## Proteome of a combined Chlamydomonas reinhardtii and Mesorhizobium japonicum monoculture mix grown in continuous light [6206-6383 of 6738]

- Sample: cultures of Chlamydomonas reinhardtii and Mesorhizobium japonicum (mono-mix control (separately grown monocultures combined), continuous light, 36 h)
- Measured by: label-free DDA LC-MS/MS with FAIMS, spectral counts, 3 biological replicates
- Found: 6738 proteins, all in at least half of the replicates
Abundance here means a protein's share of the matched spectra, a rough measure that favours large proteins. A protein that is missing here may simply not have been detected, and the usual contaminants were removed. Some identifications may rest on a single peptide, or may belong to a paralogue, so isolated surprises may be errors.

| gene or accession | name | matched species | amount (ppm) |
| --- | --- | --- | --- |
| WP_010910984.1 | RidA family protein | Mesorhizobium japonicum | 21 |
| WP_010910979.1 | metallophosphatase family protein | Mesorhizobium japonicum | 21 |
| CHLRE_02g077850v5 | Uncharacterized protein | Chlamydomonas reinhardtii | 21 |
| WP_010910936.1 | PspA/IM30 family protein | Mesorhizobium japonicum | 21 |
| WP_010910831.1 | mandelate racemase/muconate lactonizing enzyme family protein | Mesorhizobium japonicum | 21 |
| WP_010910827.1 | aldehyde dehydrogenase family protein | Mesorhizobium japonicum | 21 |
| WP_010910718.1 | LysR family transcriptional regulator | Mesorhizobium japonicum | 21 |
| WP_010910713.1 | NAD(P)/FAD-dependent oxidoreductase | Mesorhizobium japonicum | 21 |
| WP_010910703.1 | SDR family oxidoreductase | Mesorhizobium japonicum | 21 |
| WP_010912353.1 | SMP-30/gluconolactonase/LRE family protein | Mesorhizobium japonicum | 21 |
| msl4429 | UPF0434 protein msl4429 | Mesorhizobium japonicum | 21 |
| WP_010912440.1 | phage tail protein | Mesorhizobium japonicum | 21 |
| WP_010913642.1 | hypothetical protein | Mesorhizobium japonicum | 21 |
| WP_010914644.1 | aldo/keto reductase | Mesorhizobium japonicum | 21 |
| WP_010914614.1 | Gfo/Idh/MocA family oxidoreductase | Mesorhizobium japonicum | 21 |
| WP_010914596.1 | histidine ammonia-lyase | Mesorhizobium japonicum | 21 |
| WP_010914493.1 | ABC transporter substrate-binding protein | Mesorhizobium japonicum | 21 |
| WP_010914335.1 | ABC transporter substrate-binding protein | Mesorhizobium japonicum | 21 |
| WP_010914270.1 | propanediol/glycerol family dehydratase large subunit | Mesorhizobium japonicum | 21 |
| WP_010914264.1 | aspartate aminotransferase family protein | Mesorhizobium japonicum | 21 |
| WP_010914226.1 | serine hydrolase | Mesorhizobium japonicum | 21 |
| WP_010914170.1 | pyridoxamine 5'-phosphate oxidase family protein | Mesorhizobium japonicum | 21 |
| WP_010914094.1 | multicopper oxidase family protein | Mesorhizobium japonicum | 21 |
| mll6455 | UPF0262 protein mll6455 | Mesorhizobium japonicum | 21 |
| WP_010913843.1 | E2 ligase fold family C protein | Mesorhizobium japonicum | 21 |
| WP_010913759.1 | succinylglutamate desuccinylase/aspartoacylase family protein | Mesorhizobium japonicum | 21 |
| WP_010913556.1 | sigma-54 dependent transcriptional regulator | Mesorhizobium japonicum | 21 |
| WP_010912453.1 | winged helix-turn-helix domain-containing protein | Mesorhizobium japonicum | 21 |
| WP_010913451.1 | NAD-dependent succinate-semialdehyde dehydrogenase | Mesorhizobium japonicum | 21 |
| WP_010913430.1 | hybrid sensor histidine kinase/response regulator | Mesorhizobium japonicum | 21 |
| WP_010913337.1 | GNAT family N-acetyltransferase | Mesorhizobium japonicum | 21 |
| WP_010913234.1 | NAD(P)/FAD-dependent oxidoreductase | Mesorhizobium japonicum | 21 |
| WP_010913136.1 | heavy metal translocating P-type ATPase | Mesorhizobium japonicum | 21 |
| WP_010913075.1 | lasso peptide isopeptide bond-forming cyclase | Mesorhizobium japonicum | 21 |
| WP_010913069.1 | O-antigen ligase family protein | Mesorhizobium japonicum | 21 |
| WP_010913053.1 | sarcosine oxidase subunit alpha | Mesorhizobium japonicum | 21 |
| trpF | N-(5'-phosphoribosyl)anthranilate isomerase | Mesorhizobium japonicum | 21 |
| WP_010912839.1 | DUF1003 domain-containing protein | Mesorhizobium japonicum | 21 |
| WP_010912782.1 | ABC transporter ATP-binding protein | Mesorhizobium japonicum | 21 |
| WP_010912710.1 | ABC transporter permease | Mesorhizobium japonicum | 21 |
| WP_010912552.1 | CHAD domain-containing protein | Mesorhizobium japonicum | 21 |
| CHLRE_16g684300v5 | Fanciful K+ uptake-b family transporter | Chlamydomonas reinhardtii | 21 |
| CHLRE_07g325715v5 | VLRF1 domain-containing protein | Chlamydomonas reinhardtii | 21 |
| CHLRE_16g684100v5 | Uncharacterized protein | Chlamydomonas reinhardtii | 21 |
| CHLRE_05g240650v5 | DnaJ-like protein | Chlamydomonas reinhardtii | 21 |
| CHLRE_05g237100v5 | FGFR1 oncogene partner (FOP) N-terminal dimerisation domain-containing protein | Chlamydomonas reinhardtii | 21 |
| CHLRE_10g447900v5 | Uncharacterized protein | Chlamydomonas reinhardtii | 21 |
| CHLRE_10g448700v5 | DM2 domain-containing protein | Chlamydomonas reinhardtii | 21 |
| CHLRE_05g234750v5 | DUF2834 domain-containing protein | Chlamydomonas reinhardtii | 21 |
| CHLRE_05g234664v5 | ATP-dependent (S)-NAD(P)H-hydrate dehydratase | Chlamydomonas reinhardtii | 21 |
| CHLRE_10g454200v5 | Uncharacterized protein | Chlamydomonas reinhardtii | 21 |
| CHLRE_05g234657v5 | Threonylcarbamoyl-AMP synthase | Chlamydomonas reinhardtii | 21 |
| CHLRE_10g454734v5 | Chlorophyll a-b binding protein, chloroplastic | Chlamydomonas reinhardtii | 21 |
| CHLRE_05g234400v5 | ABC transporter domain-containing protein | Chlamydomonas reinhardtii | 21 |
| CHLRE_10g456150v5 | AB hydrolase-1 domain-containing protein | Chlamydomonas reinhardtii | 21 |
| CHLRE_10g456900v5 | 5'-nucleotidase | Chlamydomonas reinhardtii | 21 |
| CHLRE_10g459550v5 | B9 domain-containing protein 2 | Chlamydomonas reinhardtii | 21 |
| CHLRE_10g460000v5 | HAUS augmin-like complex subunit 3 N-terminal domain-containing protein | Chlamydomonas reinhardtii | 21 |
| CHLRE_10g460300v5 | Phosphoglycerate mutase | Chlamydomonas reinhardtii | 21 |
| CHLRE_10g461750v5 | DNA (cytosine-5-)-methyltransferase | Chlamydomonas reinhardtii | 21 |
| CHLRE_04g228400v5 | WRKY domain-containing protein | Chlamydomonas reinhardtii | 21 |
| CHLRE_04g223700v5 | Transcriptional regulator | Chlamydomonas reinhardtii | 21 |
| CHLRE_10g467100v5 | H/ACA ribonucleoprotein complex non-core subunit NAF1 | Chlamydomonas reinhardtii | 21 |
| CHLRE_11g467555v5 | Uncharacterized protein | Chlamydomonas reinhardtii | 21 |
| PGPP1 | Phosphatidylglycerophosphate phosphatase 1, chloroplastic | Chlamydomonas reinhardtii | 21 |
| CHLRE_11g467607v5 | Protein kinase domain-containing protein | Chlamydomonas reinhardtii | 21 |
| CHLRE_10g445750v5 | Uncharacterized protein | Chlamydomonas reinhardtii | 21 |
| CHLRE_05g241636v5 | BHLH domain-containing protein | Chlamydomonas reinhardtii | 21 |
| CHLRE_11g467692v5 | Uncharacterized protein | Chlamydomonas reinhardtii | 21 |
| CHLRE_10g440200v5 | Structural maintenance of chromosomes protein 5 | Chlamydomonas reinhardtii | 21 |
| CHLRE_06g258100v5 | SAC3/GANP/THP3 conserved domain-containing protein | Chlamydomonas reinhardtii | 21 |
| CHLRE_10g421400v5 | MYND-type domain-containing protein | Chlamydomonas reinhardtii | 21 |
| CHLRE_10g421950v5 | WW domain-containing protein | Chlamydomonas reinhardtii | 21 |
| CHLRE_10g423950v5 | Protein SYS1 homolog | Chlamydomonas reinhardtii | 21 |
| CHLRE_06g255050v5 | Uncharacterized protein | Chlamydomonas reinhardtii | 21 |
| CHLRE_10g425750v5 | WD repeat domain phosphoinositide-interacting protein 3 | Chlamydomonas reinhardtii | 21 |
| CHLRE_10g425800v5 | Exonuclease domain-containing protein | Chlamydomonas reinhardtii | 21 |
| CHLRE_10g427250v5 | Profilin | Chlamydomonas reinhardtii | 21 |
| CHLRE_10g427350v5 | Cytochrome P450, CYP85 clan | Chlamydomonas reinhardtii | 21 |
| CHLRE_10g430250v5 | EGF-like domain-containing protein | Chlamydomonas reinhardtii | 21 |
| CHLRE_06g248950v5 | ubiquitinyl hydrolase 1 | Chlamydomonas reinhardtii | 21 |
| CHLRE_06g248750v5 | Uncharacterized protein | Chlamydomonas reinhardtii | 21 |
| CHLRE_10g432650v5 | m7GpppX diphosphatase | Chlamydomonas reinhardtii | 21 |
| CHLRE_10g433950v5 | Cyanobacterial aminoacyl-tRNA synthetase CAAD domain-containing protein | Chlamydomonas reinhardtii | 21 |
| CHLRE_10g434300v5 | methylated diphthine methylhydrolase | Chlamydomonas reinhardtii | 21 |
| CHLRE_10g434800v5 | Uncharacterized protein | Chlamydomonas reinhardtii | 21 |
| CHLRE_10g436850v5 | Uncharacterized protein | Chlamydomonas reinhardtii | 21 |
| CHLRE_05g246900v5 | Sulfocyanin-like C-terminal domain-containing protein | Chlamydomonas reinhardtii | 21 |
| CHLRE_10g438600v5 | Translation machinery associated TMA7 | Chlamydomonas reinhardtii | 21 |
| CHLRE_05g244901v5 | Mitochondrial putative NADH:ubiquinone oxidoreductase 6.5 kDa subunit | Chlamydomonas reinhardtii | 21 |
| CHLRE_10g440150v5 | COX assembly mitochondrial protein | Chlamydomonas reinhardtii | 21 |
| CHLRE_11g467669v5 | Flagellar associated protein | Chlamydomonas reinhardtii | 21 |
| CHLRE_11g467724v5 | Uncharacterized protein | Chlamydomonas reinhardtii | 21 |
| CHLRE_09g413250v5 | Glycosyl transferase CAP10 domain-containing protein | Chlamydomonas reinhardtii | 21 |
| CHLRE_12g495050v5 | Uncharacterized protein | Chlamydomonas reinhardtii | 21 |
| CHLRE_03g206800v5 | Major facilitator superfamily (MFS) profile domain-containing protein | Chlamydomonas reinhardtii | 21 |
| CHLRE_03g206450v5 | Uncharacterized protein | Chlamydomonas reinhardtii | 21 |
| CHLRE_03g206000v5 | RWD domain-containing protein | Chlamydomonas reinhardtii | 21 |
| CHLRE_12g499451v5 | C3H1-type domain-containing protein | Chlamydomonas reinhardtii | 21 |
| CHLRE_12g499850v5 | non-specific serine/threonine protein kinase | Chlamydomonas reinhardtii | 21 |
| CHLRE_12g501000v5 | Sugar phosphate transporter domain-containing protein | Chlamydomonas reinhardtii | 21 |
| CHLRE_12g502300v5 | Uncharacterized protein | Chlamydomonas reinhardtii | 21 |
| CHLRE_12g502400v5 | Uncharacterized protein | Chlamydomonas reinhardtii | 21 |
| CHLRE_12g502800v5 | BING4 C-terminal domain-containing protein | Chlamydomonas reinhardtii | 21 |
| CHLRE_12g503250v5 | Uncharacterized protein | Chlamydomonas reinhardtii | 21 |
| CHLRE_12g504000v5 | Endonuclease/exonuclease/phosphatase domain-containing protein | Chlamydomonas reinhardtii | 21 |
| CHLRE_03g202600v5 | EF-hand domain-containing protein | Chlamydomonas reinhardtii | 21 |
| CHLRE_12g505900v5 | Uncharacterized protein | Chlamydomonas reinhardtii | 21 |
| CHLRE_12g506600v5 | LNS2/PITP domain-containing protein | Chlamydomonas reinhardtii | 21 |
| CHLRE_12g507800v5 | Pherophorin domain-containing protein | Chlamydomonas reinhardtii | 21 |
| CHLRE_03g197550v5 | Uncharacterized protein | Chlamydomonas reinhardtii | 21 |
| CHLRE_12g509950v5 | Nucleotide-diphospho-sugar transferase domain-containing protein | Chlamydomonas reinhardtii | 21 |
| CHLRE_12g511600v5 | UDENN domain-containing protein | Chlamydomonas reinhardtii | 21 |
| CHLRE_12g511650v5 | J domain-containing protein | Chlamydomonas reinhardtii | 21 |
| CHLRE_12g512250v5 | HRDC domain-containing protein | Chlamydomonas reinhardtii | 21 |
| CHLRE_03g197050v5 | Core Histone H2A/H2B/H3 domain-containing protein | Chlamydomonas reinhardtii | 21 |
| CHLRE_12g496900v5 | HNH nuclease domain-containing protein | Chlamydomonas reinhardtii | 21 |
| CHLRE_12g493500v5 | FAD dependent oxidoreductase domain-containing protein | Chlamydomonas reinhardtii | 21 |
| CHLRE_11g467754v5 | Sugar phosphate transporter domain-containing protein | Chlamydomonas reinhardtii | 21 |
| CHLRE_12g490150v5 | DNA 3'-5' helicase | Chlamydomonas reinhardtii | 21 |
| CHLRE_11g467757v5 | Uncharacterized protein | Chlamydomonas reinhardtii | 21 |
| CHLRE_04g217947v5 | Uncharacterized protein | Chlamydomonas reinhardtii | 21 |
| CHLRE_11g469400v5 | Response regulatory domain-containing protein | Chlamydomonas reinhardtii | 21 |
| CHLRE_04g217919v5 | Uncharacterized protein | Chlamydomonas reinhardtii | 21 |
| CHLRE_11g475800v5 | Uncharacterized protein | Chlamydomonas reinhardtii | 21 |
| CHLRE_11g477250v5 | FAM192A/Fyv6 N-terminal domain-containing protein | Chlamydomonas reinhardtii | 21 |
| CHLRE_11g478528v5 | Uncharacterized protein | Chlamydomonas reinhardtii | 21 |
| CHLRE_04g217450v5 | Protein phosphatase inhibitor 2 | Chlamydomonas reinhardtii | 21 |
| CHLRE_04g215750v5 | Uncharacterized protein | Chlamydomonas reinhardtii | 21 |
| CHLRE_11g480100v5 | Uncharacterized protein | Chlamydomonas reinhardtii | 21 |
| CHLRE_04g215550v5 | Uncharacterized protein | Chlamydomonas reinhardtii | 21 |
| CHLRE_11g481800v5 | CRC domain-containing protein | Chlamydomonas reinhardtii | 21 |
| CHLRE_04g215400v5 | Protein kinase domain-containing protein | Chlamydomonas reinhardtii | 21 |
| CHLRE_01g061807v5 | Bax inhibitor 1 | Chlamydomonas reinhardtii | 21 |
| CHLRE_04g215250v5 | Uncharacterized protein | Chlamydomonas reinhardtii | 21 |
| CHLRE_12g484600v5 | DNA methyltransferase | Chlamydomonas reinhardtii | 21 |
| CHLRE_12g485950v5 | JmjC domain-containing protein | Chlamydomonas reinhardtii | 21 |
| CHLRE_04g213904v5 | Protein kinase domain-containing protein | Chlamydomonas reinhardtii | 21 |
| CHLRE_12g487700v5 | Flagellar associated protein | Chlamydomonas reinhardtii | 21 |
| CHLRE_04g213500v5 | tRNA (guanine(46)-N(7))-methyltransferase | Chlamydomonas reinhardtii | 21 |
| CHLRE_03g209281v5 | Vps41 beta-propeller domain-containing protein | Chlamydomonas reinhardtii | 21 |
| CHLRE_09g415050v5 | Nucleotide-diphospho-sugar transferase domain-containing protein | Chlamydomonas reinhardtii | 21 |
| CHLRE_09g412650v5 | phytol kinase | Chlamydomonas reinhardtii | 21 |
| CHLRE_12g514550v5 | Uncharacterized protein | Chlamydomonas reinhardtii | 21 |
| CHLRE_07g356250v5 | Cytochrome P450 | Chlamydomonas reinhardtii | 21 |
| CHLRE_08g358525v5 | Glutathione peroxidase | Chlamydomonas reinhardtii | 21 |
| CHLRE_06g304550v5 | Exonuclease domain-containing protein | Chlamydomonas reinhardtii | 21 |
| CHLRE_08g358800v5 | Aminotransferase class V domain-containing protein | Chlamydomonas reinhardtii | 21 |
| CHLRE_08g361500v5 | Uncharacterized protein | Chlamydomonas reinhardtii | 21 |
| CHLRE_08g362850v5 | Uncharacterized protein | Chlamydomonas reinhardtii | 21 |
| CHLRE_06g293650v5 | Uncharacterized protein | Chlamydomonas reinhardtii | 21 |
| CHLRE_06g292800v5 | E2 ubiquitin-conjugating enzyme | Chlamydomonas reinhardtii | 21 |
| CHLRE_08g368750v5 | Uncharacterized protein | Chlamydomonas reinhardtii | 21 |
| CHLRE_08g369650v5 | F-box domain-containing protein | Chlamydomonas reinhardtii | 21 |
| CHLRE_06g291300v5 | Uncharacterized protein | Chlamydomonas reinhardtii | 21 |
| CHLRE_08g370300v5 | Transcription and mRNA export factor ENY2 | Chlamydomonas reinhardtii | 21 |
| CHLRE_06g291250v5 | BSD domain-containing protein | Chlamydomonas reinhardtii | 21 |
| CHLRE_06g286450v5 | DUF2415 domain-containing protein | Chlamydomonas reinhardtii | 21 |
| CHLRE_06g284050v5 | YEATS domain-containing protein | Chlamydomonas reinhardtii | 21 |
| CHLRE_06g282850v5 | Uncharacterized protein | Chlamydomonas reinhardtii | 21 |
| CHLRE_06g282700v5 | BTB domain-containing protein | Chlamydomonas reinhardtii | 21 |
| CHLRE_08g377000v5 | Uncharacterized protein | Chlamydomonas reinhardtii | 21 |
| CHLRE_08g377400v5 | phytol kinase | Chlamydomonas reinhardtii | 21 |
| CHLRE_08g377850v5 | Uncharacterized protein | Chlamydomonas reinhardtii | 21 |
| CHLRE_08g379500v5 | Protein kinase domain-containing protein | Chlamydomonas reinhardtii | 21 |
| CHLRE_08g381483v5 | Uncharacterized protein | Chlamydomonas reinhardtii | 21 |
| CHLRE_06g306050v5 | Protein kinase domain-containing protein | Chlamydomonas reinhardtii | 21 |
| CHLRE_07g355900v5 | Uncharacterized protein | Chlamydomonas reinhardtii | 21 |
| CHLRE_06g281750v5 | Chromosome transmission fidelity protein 8 | Chlamydomonas reinhardtii | 21 |
| CHLRE_06g307650v5 | Glycoside-hydrolase family GH114 TIM-barrel domain-containing protein | Chlamydomonas reinhardtii | 21 |
| CHLRE_07g325450v5 | Steroid 5-alpha reductase C-terminal domain-containing protein | Chlamydomonas reinhardtii | 21 |
| CHLRE_07g326250v5 | Uncharacterized protein | Chlamydomonas reinhardtii | 21 |
| CHLRE_07g320800v5 | Ribonuclease H2 subunit B wHTH domain-containing protein | Chlamydomonas reinhardtii | 21 |
| CHLRE_07g326500v5 | VASt domain-containing protein | Chlamydomonas reinhardtii | 21 |
| CHLRE_07g327450v5 | Uncharacterized protein | Chlamydomonas reinhardtii | 21 |
| CHLRE_07g318651v5 | SWIRM domain-containing protein | Chlamydomonas reinhardtii | 21 |
| CHLRE_07g328550v5 | Pep3/Vps18 beta-propeller domain-containing protein | Chlamydomonas reinhardtii | 21 |
| CHLRE_07g315550v5 | Uncharacterized protein | Chlamydomonas reinhardtii | 21 |